== Cullin associated and neddylation dissociated 1 (CAND1), Canis lupus ==

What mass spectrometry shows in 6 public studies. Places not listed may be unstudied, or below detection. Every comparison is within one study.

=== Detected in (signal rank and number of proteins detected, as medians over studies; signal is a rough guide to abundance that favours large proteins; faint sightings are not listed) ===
- SI-6 cells (Canis lupus familiaris with Influenza A virus) [no. 210 of 1300 (1 study)]
- MDCK cells (Canis lupus familiaris with Influenza A virus) [no. 250 of 1300 (1 study)]
- endothelial colony-forming cells [no. 790 of 7200 (1 study)]
- mammary tumor [no. 690 of 2000 (1 study)]

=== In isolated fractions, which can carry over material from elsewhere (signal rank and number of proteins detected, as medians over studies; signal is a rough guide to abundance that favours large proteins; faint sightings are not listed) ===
- adipose-derived mesenchymal stem cells, culture medium [no. 190 of 770 (1 study)]
- dog uterine stromal cells, extracellular vesicles [no. 570 of 2200 (1 study)]
- distal colon, mucus [no. 740 of 3600 (1 study)]
- jejunum, mucus [no. 770 of 3500 (1 study)]
- ileum, mucus [no. 740 of 3100 (1 study)]
- proximal colon, mucus [no. 790 of 3200 (1 study)]
- duodenum, mucus [no. 900 of 3300 (1 study)]